**Tspan4 Tetraspanin, Rattus norvegicus**

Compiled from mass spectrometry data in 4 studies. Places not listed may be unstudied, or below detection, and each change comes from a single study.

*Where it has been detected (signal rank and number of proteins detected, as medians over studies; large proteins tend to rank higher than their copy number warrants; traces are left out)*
* cardiac fibroblasts | no. 1700 of 2800 (1 study)
* bone marrow mesenchymal stromal cells | no. 3300 of 7300 (1 study)

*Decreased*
* angiotumoroids of primary rat breast tumor cells co-cultured with adipose-derived microvascular fragments in low-attachment culture vs spheroids of rat adipose-derived microvascular fragments grown in low-attachment culture; angiotumoroid (tumor cells plus microvascular fragments) vs microvascular fragment spheroid: 2.7-fold (n=4)
* membrane-enriched fraction of rat L6 myoblast cell line differentiated into myotubes; 3 days of differentiation vs undifferentiated myoblasts: 1.4-fold (n=3)

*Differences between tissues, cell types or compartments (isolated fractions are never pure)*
* Rattus norvegicus; cardiac fibroblasts vs cardiomyocytes: quantified only in fibroblasts (n=3)